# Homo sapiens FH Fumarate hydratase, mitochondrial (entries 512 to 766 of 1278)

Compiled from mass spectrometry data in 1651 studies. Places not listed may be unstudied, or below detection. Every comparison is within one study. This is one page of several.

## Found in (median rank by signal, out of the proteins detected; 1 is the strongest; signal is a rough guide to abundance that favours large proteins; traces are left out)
tumor pericytes | no. 570 of 5600 (1 study)
HaCaT cells | no. 370 of 2300 (10 studies, middle half 270 to 430)
colon submucosa/wall | no. 420 of 3000 (1 study)
SK-HEP-1 cells | no. 460 of 3600 (1 study)
melanoma | no. 660 of 7300 (3 studies, 640 to 1200)
prostate | no. 390 of 2500 (4 studies, 210 to 620)
intestinal organoid monolayers (Homo sapiens with microbial community) | no. 620 of 6300 (1 study)
brainstem organoids | no. 430 of 3000 (1 study)
HLE-B3 cells | no. 530 of 4600 (1 study)
PANC-1 and stellate cell co-culture | no. 370 of 2200 (1 study)
OCI-Ly1 cells | no. 700 of 7900 (1 study)
C1R cells | no. 370 of 2200 (1 study)
SCC13 cells | no. 520 of 4400 (1 study)
jejunal enteroids | no. 650 of 6700 (1 study)
HFF-1 cells (Homo sapiens with Human betaherpesvirus 5) | no. 560 of 5100 (1 study)
MKN cells | no. 370 of 2200 (1 study)
SUP-T1 cells | no. 410 of 2700 (2 studies, 400 to 420)
telencephalic organoids | no. 610 of 5900 (1 study)
HCC38 cells | no. 250 of 960 (1 study)
urothelial tumoroids | no. 490 of 3800 (1 study)
cardiac fibroblasts | no. 450 of 3200 (2 studies, 420 to 490)
mesenchymal stem cells | no. 560 of 4800 (4 studies, 460 to 590)
skin fibroblasts | no. 510 of 4100 (9 studies, middle half 420 to 760)
pancreatic cancer cells | no. 640 of 6300 (3 studies, 83 to 870)
HEK293T cells (Homo sapiens with Severe acute respiratory syndrome coronavirus 2) | no. 580 of 5200 (1 study)
SW1710 cells | no. 400 of 2500 (1 study)
subcutaneous adipose tissue | no. 450 of 3100 (4 studies, 200 to 610)
lung tumor | no. 560 of 4700 (5 studies, 480 to 640)
dental pulp stem cells | no. 540 of 4400 (1 study)
HPB-ALL cells | no. 460 of 3200 (1 study)
iPSC-derived cardiomyocyte differentiation culture | no. 540 of 4400 (1 study)
SK-N-BE(2)-C cells | no. 560 of 4700 (1 study)
HMC3 cells | no. 730 of 8100 (2 studies, 480 to 990)
ABC-1 cells | no. 470 of 3300 (1 study)
HK-2 cells | no. 560 of 4600 (2 studies, 450 to 660)
A549 cells (Homo sapiens with Influenza A virus) | no. 690 of 7100 (4 studies, 620 to 800)
EA.hy926 cells | no. 730 of 7900 (2 studies, 660 to 810)
bone marrow mesenchymal progenitor cells | no. 490 of 3500 (1 study)
iPSC-derived dopaminergic neurons | no. 780 of 8800 (1 study)
LGG275 astrocytoma cells | no. 600 of 5300 (1 study)
macrophages | no. 500 of 3600 (2 studies, 430 to 570)
pancreatic stellate cells | no. 430 of 2600 (2 studies, 400 to 450)
ACH-3P cells | no. 420 of 2600 (1 study)
trophectoderm stem cells | no. 460 of 3000 (1 study)
Caki-2 cells | no. 480 of 3300 (1 study)
1411H cells | no. 380 of 2100 (1 study)
bile duct | no. 570 of 4600 (1 study)
bone marrow reticulocytes | no. 350 of 1700 (1 study)
hepatic stellate cells | no. 670 of 6400 (1 study)
OE33 cells | no. 560 of 4600 (2 studies, 380 to 750)
ileal surface epithelium | no. 270 of 1100 (1 study)
pheochromocytoma cells | no. 500 of 3600 (1 study)
endothelial cells | no. 430 of 2700 (2 studies, 390 to 480)
substantia nigra | no. 480 of 3200 (4 studies, 380 to 640)
T cells | no. 520 of 3700 (7 studies, 260 to 870)
blood platelets | no. 430 of 2600 (4 studies, 280 to 720)
HFF-1 cells | no. 580 of 4700 (4 studies, 560 to 720)
terminal ileum | no. 330 of 1500 (1 study)
coronary artery smooth muscle cells | no. 510 of 3600 (2 studies, 460 to 550)
143B cells | no. 570 of 4500 (1 study)
2102Ep cells | no. 480 of 3200 (1 study)
dermal interstitial fluid | no. 300 of 1300 (1 study)
HGEK-16 gingival keratinocytes (Homo sapiens with Aggregatibacter actinomycetemcomitans) | no. 490 of 3300 (1 study)
NCI-H2030 cells | no. 640 of 5600 (2 studies, 600 to 680)
HCT116 cells | no. 610 of 5100 (34 studies, middle half 480 to 720)
thrombus | no. 360 of 1800 (2 studies, 260 to 460)
SUIT-2.028 cells | no. 360 of 1700 (1 study)
glioblastoma | no. 500 of 3400 (8 studies, middle half 380 to 730)
LUHMES cells | no. 590 of 4700 (2 studies, 330 to 850)
amniotic fluid cells | no. 450 of 2700 (1 study)
pancreatic ductal adenocarcinoma xenograft (Homo sapiens with Mus musculus) | no. 460 of 2800 (1 study)
brainstem | no. 550 of 4000 (1 study)
gingival fibroblasts (Homo sapiens with Human alphaherpesvirus 1) | no. 620 of 5200 (1 study)
oral squamous cell carcinoma | no. 590 of 4600 (1 study)
proximal colon | no. 340 of 1600 (1 study)
HK-2 cells (Homo sapiens with Severe acute respiratory syndrome coronavirus 2) | no. 570 of 4300 (1 study)
OCI cells | no. 470 of 2900 (1 study)
diffuse intrinsic pontine glioma cells | no. 450 of 2600 (1 study)
EBC-1 cells | no. 620 of 5000 (2 studies, 430 to 800)
head and neck squamous cell carcinoma tumor | no. 840 of 9200 (1 study)
trophectoderm-like cells | no. 820 of 8600 (1 study)
renal proximal tubular epithelial cells | no. 770 of 7500 (1 study)
LX-2 cells | no. 760 of 7300 (2 studies, 600 to 910)
aortic endothelial cells | no. 700 of 6100 (2 studies, 370 to 1000)
NUGC-4 cells | no. 430 of 2300 (1 study)
H1688 cells | no. 420 of 2200 (1 study)
renal proximal tubular epithelial cells (Homo sapiens with BK polyomavirus) | no. 780 of 7500 (1 study)
intervertebral disc | no. 330 of 1400 (1 study)
neuroepithelial stem cells | no. 510 of 3200 (1 study)
distal colon | no. 360 of 1600 (1 study)
ACHN cells | no. 530 of 3400 (1 study)
HEK293T cells | no. 620 of 4700 (50 studies, middle half 460 to 780)
KURAMOCHI cells | no. 640 of 5100 (1 study)
urothelial cells (Homo sapiens with BK polyomavirus) | no. 780 of 7500 (1 study)
WPMY-1 cells | no. 500 of 3100 (1 study)
H9 embryonic stem cells | no. 610 of 4600 (1 study)
UMRC-2 cells | no. 440 of 2400 (1 study)
naive B cells | no. 520 of 3300 (2 studies, 300 to 750)
lung | no. 580 of 4000 (8 studies, middle half 430 to 1000)
A549 cells (Homo sapiens with Severe acute respiratory syndrome coronavirus 2) | no. 580 of 4100 (4 studies, 370 to 800)
visceral adipose tissue | no. 430 of 2300 (3 studies, 420 to 490)
urothelial cells | no. 790 of 7500 (1 study)
BJ fibroblasts | no. 460 of 2500 (1 study)
MDA-MB-415 cells | no. 580 of 4000 (1 study)
pancreas | no. 550 of 3600 (6 studies, 350 to 2400)
ALL-SIL cells | no. 530 of 3300 (1 study)
cholangiocytes | no. 800 of 7500 (1 study)
SW480 and SW620 cells | no. 560 of 3700 (1 study)
hepatic progenitor cells | no. 540 of 3400 (1 study)
KARPAS-45 cells | no. 540 of 3400 (1 study)
pancreatic tumor epithelium | no. 520 of 3200 (1 study)
SK-MEL-239 cells | no. 630 of 4700 (1 study)
BxPC-3 cells | no. 540 of 3300 (3 studies, 530 to 760)
myotubes | no. 470 of 2500 (3 studies, 190 to 830)
induced pluripotent stem cells | no. 780 of 7000 (20 studies, middle half 610 to 930)
HGEK-16 gingival keratinocytes (Homo sapiens with Aggregatibacter aphrophilus with Aggregatibacter actinomycetemcomitans) | no. 540 of 3300 (1 study)
A549 cells | no. 740 of 6200 (31 studies, middle half 610 to 890)
meibomian gland carcinoma cells | no. 580 of 3800 (1 study)
coronary artery endothelial cells | no. 590 of 3900 (4 studies, 370 to 940)
thoracic aorta | no. 780 of 6800 (1 study)
reticulocytes | no. 320 of 1200 (1 study)
HCA2 fibroblasts | no. 420 of 2000 (1 study)
olfactory bulb | no. 520 of 3000 (2 studies, 340 to 700)
pancreatic tumor | no. 680 of 5100 (4 studies, 520 to 790)
IGROV1 cells | no. 680 of 5200 (1 study)
thyroid gland | no. 600 of 4000 (3 studies, 270 to 740)
brain organoids (Homo sapiens with Oropouche virus) | no. 690 of 5200 (1 study)
HSB-2 cells | no. 550 of 3300 (1 study)
breast | no. 620 of 4200 (4 studies, 230 to 1000)
neuroblastoma cells | no. 500 of 2700 (2 studies, 480 to 510)
iPSC-derived skeletal muscle cells | no. 330 of 1200 (1 study)
NCI-H838 cells | no. 540 of 3100 (1 study)
OMM2.5 cells | no. 560 of 3400 (1 study)
CD8+ CAR-T cells | no. 770 of 6400 (1 study)
urinary bladder | no. 530 of 3100 (2 studies, 440 to 630)
brain endothelial cells | no. 890 of 8500 (1 study)
HCCLM3 cells | no. 740 of 5800 (1 study)
honeycomb cyst airway | no. 580 of 3500 (1 study)
mitral valve | no. 530 of 3000 (1 study)
bone marrow mesenchymal stromal cells | no. 670 of 4800 (2 studies, 650 to 700)
SNU-387 cells | no. 770 of 6300 (2 studies, 730 to 820)
embryoid bodies | no. 830 of 7200 (1 study)
MCF7 cells | no. 620 of 4100 (36 studies, middle half 500 to 780)
C3A cells | no. 570 of 3400 (1 study)
oral squamous cell carcinoma tissue | no. 400 of 1700 (1 study)
regulatory T cells | no. 540 of 3100 (1 study)
SGBS preadipocytes | no. 500 of 2600 (1 study)
anterior lens capsule | no. 730 of 5500 (1 study)
NCH82 cells | no. 500 of 2600 (1 study)
temporal lobe | no. 610 of 3800 (1 study)
iris | no. 520 of 2800 (1 study)
conventional CD4+ T cells | no. 540 of 3000 (1 study)
platelets | no. 550 of 3100 (7 studies, 380 to 1600)
BPH1 cells | no. 400 of 1600 (1 study)
kidney organoids | no. 620 of 3800 (2 studies, 550 to 680)
U-87 MG cells | no. 720 of 5200 (4 studies, 360 to 1200)
T-REx-293 cells | no. 840 of 7100 (2 studies, 810 to 880)
ascending colon | no. 480 of 2300 (1 study)
high-grade glioma | no. 590 of 3500 (2 studies, 310 to 860)
testicular peritubular cells | no. 510 of 2600 (2 studies, 420 to 600)
MO3.13 cells | no. 430 of 1800 (4 studies, 160 to 800)
HGEK-16 gingival keratinocytes (Homo sapiens with Aggregatibacter aphrophilus) | no. 580 of 3300 (1 study)
rectal cancer | no. 630 of 4000 (1 study)
UM-UC-3 cells | no. 650 of 4100 (2 studies, 580 to 710)
MRC-5 cells | no. 600 of 3500 (3 studies, 450 to 600)
stem cell-derived cerebral organoids | no. 750 of 5600 (1 study)
HMEC-1 cells | no. 580 of 3300 (1 study)
ARPE-19 cells | no. 820 of 6600 (2 studies, 750 to 890)
teratoma | no. 590 of 3400 (1 study)
BEAS-2B cells | no. 510 of 2500 (3 studies, 200 to 700)
bronchoalveolar lavage fluid | no. 690 of 4600 (1 study)
RPTEC/TERT1 cells | no. 580 of 3300 (2 studies, 470 to 700)
neurons | no. 780 of 5800 (1 study)
esophageal epithelium | no. 510 of 2500 (1 study)
liver endothelial cells | no. 940 of 8400 (1 study)
differentiated SH-SY5Y cells | no. 370 of 1300 (1 study)
LPS141 cells | no. 840 of 6600 (1 study)
adipose-derived stem cells | no. 580 of 3100 (1 study)
white matter | no. 530 of 2600 (5 studies, 200 to 920)
alveolar type 2 epithelial cells | no. 530 of 2600 (1 study)
red blood cells | no. 230 of 480 (8 studies, middle half 210 to 300)
kidney endothelial cells | no. 970 of 8500 (1 study)
NCI-H1568 cells | no. 890 of 7200 (1 study)
HFF-1 cells (Homo sapiens with Monkeypox virus) | no. 580 of 3000 (1 study)
H441 cells | no. 920 of 7600 (3 studies, 300 to 930)
Hs 766T cells | no. 520 of 2400 (2 studies)
esophagus | no. 560 of 2800 (6 studies, 64 to 920)
adipose tissue mast cells | no. 580 of 3000 (1 study)
HGEK-16 gingival keratinocytes | no. 590 of 3100 (1 study)
DU145 cells | no. 840 of 6200 (2 studies, 520 to 1200)
triple-negative breast cancer cells | no. 510 of 2300 (1 study)
HEK293 cells | no. 820 of 5700 (50 studies, middle half 650 to 1100)
skin mast cells | no. 580 of 2900 (1 study)
cytotrophoblast progenitor cells | no. 580 of 2900 (1 study)
neural stem cell spheroids | no. 560 of 2600 (1 study)
RCC4 cells | no. 870 of 6300 (1 study)
786-O cells | no. 480 of 1900 (2 studies, 240 to 710)
lung endothelial cells | no. 1000 of 8500 (1 study)
LM2 cells | no. 940 of 7400 (1 study)
DKFZ-BT40 cells | no. 820 of 5600 (1 study)
limbal epithelial stem cells | no. 700 of 4100 (1 study)
RT-112 cells | no. 560 of 2600 (2 studies, 200 to 910)
ventricular zone | no. 560 of 2600 (1 study)
HEK293 Flp-In cells | no. 1000 of 8400 (1 study)
small airway | no. 560 of 2600 (1 study)
Huh1 cells | no. 840 of 5900 (2 studies, 680 to 1000)
lentoid bodies | no. 1000 of 8700 (1 study)
ES-2 cells | no. 770 of 4800 (1 study)
CD8+ T cells | no. 540 of 2400 (4 studies, 240 to 780)
dermal fibroblasts | no. 820 of 5300 (10 studies, middle half 550 to 1000)
H292 cells | no. 460 of 1700 (1 study)
skeletal muscle organoids | no. 340 of 920 (1 study)
HT-29 cells | no. 950 of 7100 (6 studies, 620 to 1200)
HPNE cells | no. 790 of 4900 (1 study)
epidermis of skin equivalent | no. 690 of 3700 (1 study)
NBL-S cells | no. 710 of 3900 (1 study)
skin-derived mast cells | no. 730 of 4100 (1 study)
PL45 cells | no. 570 of 2500 (1 study)
endometrial stromal cells | no. 410 of 1300 (1 study)
MKN45 cells | no. 570 of 2400 (1 study)
small intestine epithelium | no. 350 of 890 (1 study)
double-positive cells | no. 880 of 5800 (1 study)
iPS cells | no. 680 of 3400 (5 studies, 490 to 700)
NCI-H23 cells | no. 870 of 5400 (2 studies, 360 to 1400)
activated CD4+ T cells | no. 690 of 3400 (1 study)
lymph node perfusate | no. 450 of 1500 (1 study)
gingiva | no. 450 of 1400 (1 study)
glomeruli | no. 730 of 3800 (2 studies, 720 to 740)
foreskin fibroblasts | no. 660 of 3000 (3 studies, 480 to 910)
neural retina | no. 340 of 810 (1 study)
Ramos cells | no. 810 of 4500 (5 studies, 560 to 1300)
CFPAC-1 cells | no. 560 of 2200 (2 studies, 500 to 630)
brain parenchyma | no. 290 of 570 (1 study)
LN-229 cells | no. 540 of 2000 (2 studies, 480 to 590)
skin | no. 710 of 3400 (11 studies, middle half 480 to 830)
HFE cells | no. 500 of 1700 (1 study)
naive T cells | no. 890 of 5400 (1 study)
brain microvascular endothelial cells | no. 850 of 4900 (5 studies, 460 to 950)
intracellular in epithelial cells (Pseudomonas aeruginosa with Homo sapiens) | no. 800 of 4200 (1 study)
Capan-2 cells | no. 600 of 2400 (3 studies, 570 to 720)
duodenum | no. 450 of 1300 (2 studies, 420 to 480)
epidermis | no. 530 of 1900 (5 studies, 340 to 1100)
blood outgrowth endothelial cells | no. 1100 of 8300 (1 study)
bone marrow leukemic blasts | no. 580 of 2200 (1 study)
semen | no. 520 of 1800 (1 study)
induced regulatory T cells | no. 730 of 3500 (1 study)
MCF7-TR cells | no. 700 of 3100 (1 study)
RERF-LC-KJ cells | no. 710 of 3300 (1 study)
cardiac endothelial cells | no. 1100 of 8400 (1 study)
memory T cells | no. 930 of 5500 (1 study)
frontal lobe | no. 680 of 3000 (1 study)
Flp-In T-REx 293 cells | no. 1100 of 8300 (1 study)
vertebra | no. 950 of 5700 (1 study)
podocytes | no. 650 of 2700 (2 studies, 470 to 840)
mural thrombus | no. 530 of 1700 (1 study)